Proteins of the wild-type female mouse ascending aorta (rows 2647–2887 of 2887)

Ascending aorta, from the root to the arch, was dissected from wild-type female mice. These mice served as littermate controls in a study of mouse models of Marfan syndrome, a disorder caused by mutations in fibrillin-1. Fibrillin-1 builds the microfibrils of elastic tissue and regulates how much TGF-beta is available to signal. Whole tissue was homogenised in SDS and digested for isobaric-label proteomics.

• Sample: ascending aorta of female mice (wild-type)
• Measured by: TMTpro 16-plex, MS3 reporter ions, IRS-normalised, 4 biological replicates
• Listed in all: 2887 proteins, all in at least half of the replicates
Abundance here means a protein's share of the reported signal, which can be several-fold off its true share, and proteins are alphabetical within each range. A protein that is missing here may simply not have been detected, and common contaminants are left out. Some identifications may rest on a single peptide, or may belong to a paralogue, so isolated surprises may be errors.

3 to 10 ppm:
Symbol	Protein id	Description
Aarsd1	Q3THG9	Alanyl-tRNA editing protein Aarsd1
Agfg1	Q8K2K6	Arf-GAP domain and FG repeat-containing protein 1
Agfg2	Q80WC7	Arf-GAP domain and FG repeat-containing protein 2
Aldh5a1	Q8BWF0	Succinate-semialdehyde dehydrogenase, mitochondrial
Ampd2	Q9DBT5	AMP deaminase 2
Arfgap2	Q99K28	ADP-ribosylation factor GTPase-activating protein 2
Arfgap3	Q9D8S3	ADP-ribosylation factor GTPase-activating protein 3
Arid1b	E9Q4N7	AT-rich interactive domain-containing protein 1B
Arih1	Q9Z1K5	E3 ubiquitin-protein ligase ARIH1
Art3	Q8R2G4	Ecto-ADP-ribosyltransferase 3
Atp2c1	Q80XR2	Calcium-transporting ATPase type 2C member 1
Atxn10	P28658	Ataxin-10
Bcas2	Q9D287	Pre-mRNA-splicing factor SPF27
C1qa	P98086	Complement C1q subcomponent subunit A
Cc2d1b	Q8BRN9	Coiled-coil and C2 domain-containing protein 1B
Cdc5l	Q6A068	Cell division cycle 5-like protein
Cdk9	Q99J95	Cyclin-dependent kinase 9
Cdkn2aip	Q8BI72	CDKN2A-interacting protein
Cep135	Q6P5D4	Centrosomal protein of 135 kDa
Chad	O55226	Chondroadherin
Clec10a	P49300	C-type lectin domain family 10 member A
Clip2	Q9Z0H8	CAP-Gly domain-containing linker protein 2
Col16a1	Q8BLX7	Collagen alpha-1(XVI) chain
Cops6	O88545	COP9 signalosome complex subunit 6
Cpq	Q9WVJ3	Carboxypeptidase Q
Crispld2	Q8BZQ2	Cysteine-rich secretory protein LCCL domain-containing 2
Cryzl2	Q3UNZ8	Quinone oxidoreductase-like protein 2
Ctsz	Q9WUU7	Cathepsin Z
Dcun1d1	Q9QZ73	DCN1-like protein 1
Ddx50	Q99MJ9	ATP-dependent RNA helicase DDX50
Dglucy	Q8BH86	D-glutamate cyclase, mitochondrial
Dip2a	Q8BWT5	Disco-interacting protein 2 homolog A
Dnajb6	O54946	DnaJ homolog subfamily B member 6
Dock6	Q8VDR9	Dedicator of cytokinesis protein 6
Dock8	Q8C147	Dedicator of cytokinesis protein 8
Dpf2	Q61103	Zinc finger protein ubi-d4
Drg1	P32233	Developmentally-regulated GTP-binding protein 1
Echdc1	Q9D9V3	Ethylmalonyl-CoA decarboxylase
Ecsit	Q9QZH6	Evolutionarily conserved signaling intermediate in Toll pathway, mitochondrial
Ehd3	Q9QXY6	EH domain-containing protein 3
Eng	Q63961	Endoglin
Epn1	Q80VP1	Epsin-1
Eva1c	P58659	Protein eva-1 homolog C
Exosc3	Q7TQK4	Exosome complex component RRP40
Extl2	Q9ES89	Exostosin-like 2
Fbxo6	Q9QZN4	F-box only protein 6
Fcn1	O70165	Ficolin-1
Fyttd1	Q91Z49	UAP56-interacting factor
Fzd1	O70421	Frizzled-1
Gaa	P70699	Lysosomal alpha-glucosidase
Gapvd1	Q6PAR5	GTPase-activating protein and VPS9 domain-containing protein 1
Gnai3	Q9DC51	Guanine nucleotide-binding protein G(i) subunit alpha-3
Gorasp1	Q91X51	Golgi reassembly-stacking protein 1
Gpd1l	Q3ULJ0	Glycerol-3-phosphate dehydrogenase 1-like protein
Grb10	Q60760	Growth factor receptor-bound protein 10
Grip2	G3XA20	Glutamate receptor-interacting protein 2
Gusb	P12265	Beta-glucuronidase
Hdgfl2	Q3UMU9	Hepatoma-derived growth factor-related protein 2
Herc4	Q6PAV2	Probable E3 ubiquitin-protein ligase HERC4
Igbp1	Q61249	Immunoglobulin-binding protein 1
Igf1r	Q60751	Insulin-like growth factor 1 receptor
Itpkb	B2RXC2	Kinase
Itpr3	P70227	Inositol 1,4,5-trisphosphate-gated calcium channel ITPR3
Kcnma1	Q08460	Calcium-activated potassium channel subunit alpha-1
Lcp1	Q61233	Plastin-2
Lrrc8a	Q80WG5	Volume-regulated anion channel subunit LRRC8A
Lrrc8c	Q8R502	Volume-regulated anion channel subunit LRRC8C
Marchf5	Q3KNM2	E3 ubiquitin-protein ligase MARCHF5
Mavs	Q8VCF0	Mitochondrial antiviral-signaling protein
Mboat7	Q8CHK3	Membrane-bound acylglycerophosphatidylinositol O-acyltransferase MBOAT7
Mcts1	Q9DB27	Malignant T-cell-amplified sequence 1
Mmrn2	A6H6E2	Multimerin-2
Mrpl41	Q9CQN7	Large ribosomal subunit protein mL41
Myoz2	Q9JJW5	Myozenin-2
Nae1	Q8VBW6	NEDD8-activating enzyme E1 regulatory subunit
Nfkb1	P25799	Nuclear factor NF-kappa-B p105 subunit
Nmt2	O70311	Glycylpeptide N-tetradecanoyltransferase 2
Nudt21	Q9CQF3	Cleavage and polyadenylation specificity factor subunit 5
Ogt	Q8CGY8	UDP-N-acetylglucosamine--peptide N-acetylglucosaminyltransferase 110 kDa subunit
Osbpl1a	Q91XL9	Oxysterol-binding protein-related protein 1
P01644	P01644	Ig kappa chain V-V region HP R16.7
Pacsin3	Q99JB8	Protein kinase C and casein kinase II substrate protein 3
Pds5a	Q6A026	Sister chromatid cohesion protein PDS5 homolog A
Pdzd8	B9EJ80	PDZ domain-containing protein 8
Pfas	Q5SUR0	Phosphoribosylformylglycinamidine synthase
Pgrmc1	O55022	Membrane-associated progesterone receptor component 1
Phf2	Q9WTU0	Lysine-specific demethylase PHF2
Pik3c2a	Q61194	Phosphatidylinositol 4-phosphate 3-kinase C2 domain-containing subunit alpha
Pitpnb	P53811	Phosphatidylinositol transfer protein beta isoform
Pomgnt2	Q8BW41	Protein O-linked-mannose beta-1,4-N-acetylglucosaminyltransferase 2
Ppfia1	B2RXQ2	Ppfia1 protein
Ppl	Q9R269	Periplakin
Ppp6r1	Q7TSI3	Serine/threonine-protein phosphatase 6 regulatory subunit 1
Prkaa2	Q8BRK8	5'-AMP-activated protein kinase catalytic subunit alpha-2
Prodh	Q9WU79	Proline dehydrogenase 1, mitochondrial
Ptcd3	Q14C51	Small ribosomal subunit protein mS39
Ptprs	B0V2N1	Receptor-type tyrosine-protein phosphatase S
Qsox2	Q3TMX7	Sulfhydryl oxidase 2
Rabgap1	A2AWA9	Rab GTPase-activating protein 1
Rap2b	P61226	Ras-related protein Rap-2b
Rbms1	Q91W59	RNA-binding motif, single-stranded-interacting protein 1
Rigi	Q6Q899	Antiviral innate immune response receptor RIG-I
Rmnd1	Q8CI78	Required for meiotic nuclear division protein 1 homolog
Ryr2	E9Q401	Ryanodine receptor 2
Sbf1	Q6ZPE2	Myotubularin-related protein 5
Scrn1	Q9CZC8	Secernin-1
Sdc4	O35988	Syndecan-4
Sestd1	Q80UK0	SEC14 domain and spectrin repeat-containing protein 1
Sfxn2	Q925N2	Sideroflexin-2
Sh3d19	Q91X43	SH3 domain-containing protein 19
Shoc2	O88520	Leucine-rich repeat protein SHOC-2
Skic3	F8VPK0	Superkiller complex protein 3
Slc25a19	Q9DAM5	Mitochondrial thiamine pyrophosphate carrier
Slc25a23	Q6GQS1	Mitochondrial adenyl nucleotide antiporter SLC25A23
Slc4a7	Q8BTY2	Sodium bicarbonate cotransporter 3
Smad2	Q62432	Mothers against decapentaplegic homolog 2
Smarca4	Q3TKT4	SWI/SNF-related matrix-associated actin-dependent regulator of chromatin subfamily A member 4
Smarcd3	Q6P9Z1	SWI/SNF-related matrix-associated actin-dependent regulator of chromatin subfamily D member 3
Sp1	O89090	Transcription factor Sp1
Spats2l	Q91WJ7	SPATS2-like protein
Stk25	Q9Z2W1	Serine/threonine-protein kinase 25
Strn	O55106	Striatin
Strn4	P58404	Striatin-4
Sync	Q9EPM5	Syncoilin
Tapbp	Q9R233	Tapasin
Tbl1xr1	Q8BHJ5	F-box-like/WD repeat-containing protein TBL1XR1
Tbxas1	P36423	Thromboxane-A synthase
Thnsl1	Q8BH55	Threonine synthase-like 1
Thoc5	Q8BKT7	THO complex subunit 5 homolog
Timm50	Q9D880	Mitochondrial import inner membrane translocase subunit TIM50
Timmdc1	Q8BUY5	Complex I assembly factor TIMMDC1, mitochondrial
Timp2	P25785	Metalloproteinase inhibitor 2
Tmlhe	Q91ZE0	Trimethyllysine dioxygenase, mitochondrial
Tor4a	Q8BH02	Torsin-4A
Tubg1	P83887	Tubulin gamma-1 chain
Twf2	Q9Z0P5	Twinfilin-2
Uba3	Q8C878	NEDD8-activating enzyme E1 catalytic subunit
Usp39	Q3TIX9	Ubiquitin carboxyl-terminal hydrolase 39
Vps35l	Q8BWQ6	VPS35 endosomal protein-sorting factor-like
Yes1	Q04736	Tyrosine-protein kinase Yes
Ykt6	Q9CQW1	Synaptobrevin homolog YKT6

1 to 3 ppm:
Gene	Accession	Description
Abca9	Q8K449	ATP-binding cassette sub-family A member 9
Abcb6	Q9DC29	ATP-binding cassette sub-family B member 6
Acy1	Q99JW2	Aminoacylase-1
Adam9	Q61072	Disintegrin and metalloproteinase domain-containing protein 9
Adck1	Q9D0L4	AarF domain-containing protein kinase 1
Aldh1l1	Q8R0Y6	Cytosolic 10-formyltetrahydrofolate dehydrogenase
Arfgef1	G3X9K3	Brefeldin A-inhibited guanine nucleotide-exchange protein 1
Ate1	Q9Z2A5	Arginyl-tRNA--protein transferase 1
Bdh1	Q80XN0	D-beta-hydroxybutyrate dehydrogenase, mitochondrial
Birc6	O88738	Dual E2 ubiquitin-conjugating enzyme/E3 ubiquitin-protein ligase BIRC6
Bnip1	Q6QD59	Vesicle transport protein SEC20
Btf3	Q64152	Transcription factor BTF3
Cc2d1a	Q8K1A6	Coiled-coil and C2 domain-containing protein 1A
Ccdc9b	A3KGF9	Coiled-coil domain-containing protein 9B
Cd2bp2	Q9CWK3	CD2 antigen cytoplasmic tail-binding protein 2
Cdh5	P55284	Cadherin-5
Chid1	Q922Q9	Chitinase domain-containing protein 1
Chmp4c	Q9D7F7	Charged multivesicular body protein 4c
Ckm	P07310	Creatine kinase M-type
Col11a2	Q64739	Collagen alpha-2(XI) chain
Commd10	Q8JZY2	COMM domain-containing protein 10
Dennd10	Q9D8N2	DENN domain-containing protein 10
Dip2b	Q3UH60	Disco-interacting protein 2 homolog B
Dnajb2	Q9QYI5	DnaJ homolog subfamily B member 2
Dock5	B2RY04	Dedicator of cytokinesis protein 5
Dus3l	Q91XI1	tRNA-dihydrouridine(47) synthase [NAD(P)(+)]-like
Echdc3	Q9D7J9	Enoyl-CoA hydratase domain-containing protein 3, mitochondrial
Edc4	Q3UJB9	Enhancer of mRNA-decapping protein 4
Eva1b	Q8K2Y3	Protein eva-1 homolog B
Exoc3	Q6KAR6	Exocyst complex component 3
Fchsd1	Q6PFY1	F-BAR and double SH3 domains protein 1
Fndc3b	Q6NWW9	Fibronectin type III domain-containing protein 3B
Gatad2b	Q8VHR5	Transcriptional repressor p66-beta
Gdpd1	Q9CRY7	Lysophospholipase D GDPD1
Golga4	Q91VW5	Golgin subfamily A member 4
Gpam	Q61586	Glycerol-3-phosphate acyltransferase 1, mitochondrial
Gpc1	Q9QZF2	Glypican-1
Hars2	Q99KK9	Histidine--tRNA ligase, mitochondrial
Igsf3	Q6ZQA6	Immunoglobulin superfamily member 3
Itga6	Q61739	Integrin alpha-6
Itgb2	P11835	Integrin beta-2
Klc4	Q9DBS5	Kinesin light chain 4
Lars2	Q8VDC0	Probable leucine--tRNA ligase, mitochondrial
Lgalsl	Q8VED9	Galectin-related protein
Lrrc1	Q80VQ1	Leucine-rich repeat-containing protein 1
Mapk9	Q9WTU6	Mitogen-activated protein kinase 9
Mapre3	Q6PER3	Microtubule-associated protein RP/EB family member 3
Mark2	Q05512	Serine/threonine-protein kinase MARK2
Metap2	O08663	Methionine aminopeptidase 2
Napepld	Q8BH82	N-acyl-phosphatidylethanolamine-hydrolyzing phospholipase D
Nav1	Q8CH77	Neuron navigator 1
Ndufaf2	Q59J78	NADH dehydrogenase [ubiquinone] 1 alpha subcomplex assembly factor 2
Notch3	Q61982	Neurogenic locus notch homolog protein 3
Ntpcr	Q9CQA9	Cancer-related nucleoside-triphosphatase homolog
Ntrk3	Q6VNS1	NT-3 growth factor receptor
Nub1	P54729	NEDD8 ultimate buster 1
Nutf2	P61971	Nuclear transport factor 2
Pak3	Q61036	Serine/threonine-protein kinase PAK 3
Pbdc1	Q9D0B6	Protein PBDC1
Pex5	O09012	Peroxisomal targeting signal 1 receptor
Pgrmc2	Q80UU9	Membrane-associated progesterone receptor component 2
Pla2g15	Q8VEB4	Lysosomal phospholipase A and acyltransferase
Ppp6r3	Q922D4	Serine/threonine-protein phosphatase 6 regulatory subunit 3
Prkar2b	P31324	cAMP-dependent protein kinase type II-beta regulatory subunit
Prss23	Q9D6X6	Serine protease 23
Ptprc	P06800	Receptor-type tyrosine-protein phosphatase C
Rbbp4	Q60972	Histone-binding protein RBBP4
Rragc	Q99K70	Ras-related GTP-binding protein C
Sec16a	E9QAT4	Protein transport protein Sec16A
Serpina1e	Q00898	Alpha-1-antitrypsin 1-5
Serpina3m	Q03734	Serine protease inhibitor A3M
Shroom3	Q9QXN0	Protein Shroom3
Slc2a3	P32037	Solute carrier family 2, facilitated glucose transporter member 3
Slc8a1	P70414	Sodium/calcium exchanger 1
Smarcc1	P97496	SWI/SNF complex subunit SMARCC1
Snx17	Q8BVL3	Sorting nexin-17
Tars3	Q8BLY2	Threonine--tRNA ligase 2, cytoplasmic
Tcirg1	Q9JHF5	V-type proton ATPase subunit a
Tll1	Q62381	Tolloid-like protein 1
Trappc12	Q8K2L8	Trafficking protein particle complex subunit 12
Ttc28	Q80XJ3	Tetratricopeptide repeat protein 28
Ufm1	P61961	Ubiquitin-fold modifier 1
Ugt1a7	Q6ZQM8	UDP-glucuronosyltransferase 1A7
Ugt1a8	D3Z748	UDP-glucuronosyltransferase
Ybx3	Q9JKB3	Y-box-binding protein 3
Zfp397	Q7TNK4	Zinc finger protein 397

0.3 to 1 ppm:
Symbol	Accession	Protein name
Anapc2	Q8BZQ7	Anaphase-promoting complex subunit 2
Araf	P04627	Serine/threonine-protein kinase A-Raf
Cpne8	Q9DC53	Copine-8
Dock9	Q8BIK4	Dedicator of cytokinesis protein 9
Fam120c	Q8C3F2	Constitutive coactivator of PPAR-gamma-like protein 2
Fkbp15	Q6P9Q6	FK506-binding protein 15
Gabarapl2	P60521	Gamma-aminobutyric acid receptor-associated protein-like 2
Klc2	O88448	Kinesin light chain 2
Lgals3bp	Q07797	Galectin-3-binding protein
Rbms3	Q8BWL5	RNA-binding motif, single-stranded-interacting protein 3
Stxbp2	Q64324	Syntaxin-binding protein 2
Tacc2	Q9JJG0	Transforming acidic coiled-coil-containing protein 2
Znf536	Q8K083	Zinc finger protein 536

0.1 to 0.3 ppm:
Gene	Accession	Protein name
Rad21	Q61550	Double-strand-break repair protein rad21 homolog